== Gallus gallus CNBP – CCHC-type zinc finger nucleic acid binding protein [A0A8V1AB65] ==

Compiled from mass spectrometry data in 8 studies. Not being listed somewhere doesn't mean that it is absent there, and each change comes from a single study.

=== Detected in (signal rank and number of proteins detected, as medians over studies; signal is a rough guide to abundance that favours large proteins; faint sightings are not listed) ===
* DT40 cells [#530 of 4100 (1 study)]
* midbrain [#700 of 5800 (1 study)]
* embryonic fibroblasts [#820 of 2300 (1 study)]
* bursa of Fabricius (Gallus gallus with Reticuloendotheliosis virus) [#1300 of 5600 (1 study)]
* brain [#1600 of 6300 (1 study)]
* breast muscle [#770 of 1300 (1 study)]
* liver [#1700 of 5300 (1 study)]

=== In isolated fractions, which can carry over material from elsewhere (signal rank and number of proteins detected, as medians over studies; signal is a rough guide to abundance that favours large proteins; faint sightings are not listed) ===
* DT40 cells, chromatin [#370 of 4200 (1 study)]

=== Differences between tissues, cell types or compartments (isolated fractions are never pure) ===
* migrasomes (collagen) vs cell body [Gallus gallus embryo cells]: 2.6× lower (n=3)
* migrasomes (trypsin) vs cell body [Gallus gallus embryo cells]: 2.6× lower (n=2)